**MRPL2 – Mitochondrial ribosomal protein L2, Sus scrofa**

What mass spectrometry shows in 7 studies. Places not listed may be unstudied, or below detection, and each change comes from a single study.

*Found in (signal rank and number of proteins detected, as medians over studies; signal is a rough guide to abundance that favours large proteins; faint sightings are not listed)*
- right ventricle	no. 1400 of 5000 (1 study)
- left ventricle	no. 1400 of 5000 (1 study)
- anterior pituitary cells	no. 1800 of 6400 (1 study)
- left atrium	no. 2000 of 5200 (1 study)
- right atrium	no. 2100 of 5200 (1 study)
- proximal colon	no. 1900 of 3500 (1 study)
- pancreatic ductal organoids	no. 3600 of 8300 (1 study)
- liver	no. 3100 of 5600 (1 study)
- heart left ventricle	no. 2400 of 3500 (1 study)
- pancreas	no. 3900 of 6900 (1 study)